# MAP3K19 Mitogen-activated protein kinase kinase kinase 19 in Homo sapiens

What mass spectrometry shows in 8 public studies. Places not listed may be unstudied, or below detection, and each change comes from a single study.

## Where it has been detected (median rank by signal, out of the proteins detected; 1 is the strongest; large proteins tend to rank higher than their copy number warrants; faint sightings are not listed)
NT2-D1 cells	no. 120 of 4800 (1 study)
hair shaft	no. 200 of 440 (1 study)
NCI-H2030 cells	no. 1300 of 6200 (1 study)
LPS141 cells	no. 1700 of 6600 (1 study)

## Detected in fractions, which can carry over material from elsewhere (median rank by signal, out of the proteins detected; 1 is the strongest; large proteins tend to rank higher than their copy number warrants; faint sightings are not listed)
MCF-12F cells, mitochondria	no. 360 of 2100 (1 study)

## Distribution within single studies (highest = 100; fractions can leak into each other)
MOLM-16 cells 100, K562 cells 94

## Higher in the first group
colorectal carcinoma tissue vs colorectal adenoma tissue; colorectal cancer vs adenoma: 1.9x (n=30)
human U251 glioblastoma cells under continuous temozolomide treatment; temozolomide for 6 days vs untreated: 2.6x (n=5)

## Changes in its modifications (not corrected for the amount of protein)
T938 and/or Y939 phosphorylation (Q56UN5): human BL-2 Burkitt lymphoma cells; 30 min anti-IgM stimulation vs unstimulated, both with DMSO solvent: 2.7x lower (n=2)